Chlorocebus sabaeus HNRNPU, Heterogeneous nuclear ribonucleoprotein U

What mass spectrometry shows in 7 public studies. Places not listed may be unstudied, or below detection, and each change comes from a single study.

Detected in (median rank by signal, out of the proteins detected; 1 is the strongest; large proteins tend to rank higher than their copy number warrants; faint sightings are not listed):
• COS-7 cells — #66 of 7900 (1 study)
• Vero E6 cells (Chlorocebus sabaeus with Severe acute respiratory syndrome coronavirus 2) — #140 of 2900 (6 studies, 46 to 240)
• Vero E6 cells — #340 of 5100 (2 studies, 61 to 620)